# Proteins captured by pyridoxal probe PL15 in live Escherichia coli K12 ΔpdxJ, compared with DMSO

This E. coli K12 mutant lacks pdxJ, so it cannot synthesise pyridoxal phosphate (PLP) and depends on pyridoxal from the medium. Live cells were treated for 2 h with PL15 or with DMSO. PL15 is a pyridoxal analogue with an alkyne handle that the cell phosphorylates and that PLP-dependent enzymes then bind in place of their cofactor. Bound probe was fixed to its enzymes by borohydride reduction, clicked to biotin and enriched on avidin beads.

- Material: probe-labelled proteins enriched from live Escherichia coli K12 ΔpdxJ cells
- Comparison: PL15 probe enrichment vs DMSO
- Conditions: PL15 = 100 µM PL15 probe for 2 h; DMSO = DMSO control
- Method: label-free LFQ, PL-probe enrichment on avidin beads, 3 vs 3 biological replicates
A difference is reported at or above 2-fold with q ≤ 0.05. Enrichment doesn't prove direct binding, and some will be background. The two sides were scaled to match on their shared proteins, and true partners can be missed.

Of 1029 proteins tested, 12 were enriched.

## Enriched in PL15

| symbol | description | factor | replicates agreeing |
| --- | --- | --- | --- |
| yggS | Pyridoxal phosphate homeostasis protein | 44x | 3/3 |
| dcyD | D-cysteine desulfhydrase | 31x | 3/3 |
| selA | L-seryl-tRNA(Sec) selenium transferase | 12x | 3/3 |
| gltD | Glutamate synthase [NADPH] small chain | 11x | 3/3 |
| tyrB | Aromatic-amino-acid aminotransferase | 10x | 3/3 |
| fbaB | Fructose-bisphosphate aldolase class 1 | 6.3x | 3/3 |
| aspC | Aspartate aminotransferase | 4.4x | 3/3 |
| moaB | Molybdenum cofactor biosynthesis protein B | 3.7x | 3/3 |
| trpB | Tryptophan synthase beta chain | 2.7x | 3/3 |
| nirB | Nitrite reductase (NADH) large subunit | 2.6x | 3/3 |
| fabG | 3-oxoacyl-[acyl-carrier-protein] reductase FabG | 2.5x | 3/3 |
| ilvE | Branched-chain-amino-acid aminotransferase | 2.2x | 3/3 |

The PLP homeostasis protein YggS and D-cysteine desulfhydrase DcyD are captured most strongly. They are followed by PLP-dependent enzymes such as SelA, TyrB, AspC, TrpB and IlvE. Several proteins that do not use PLP are also enriched, among them the ribosomal protein uL15, GltD, FbaB, MoaB, NirB and FabG, which may reflect nonspecific reactivity of the aldehyde probe.